Bacillus subtilis yeeI, Probable transcriptional regulatory protein YeeI [O31509]

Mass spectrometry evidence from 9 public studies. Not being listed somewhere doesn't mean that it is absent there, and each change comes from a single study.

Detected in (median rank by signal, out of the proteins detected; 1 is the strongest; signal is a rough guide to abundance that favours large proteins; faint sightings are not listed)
  cultured cells [no. 380 of 1700 (7 studies, 210 to 810)]
  pellicle biofilm [no. 560 of 2500 (1 study)]
  spores and germinating cells [no. 510 of 1500 (1 study)]

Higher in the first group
  3% ethanol (60 min) vs untreated, in stressosome deletion strain, in Bacillus subtilis PY79 cells with clean deletion of rsbRA-rsbS and all other stressosome components: 1.7× (n=3)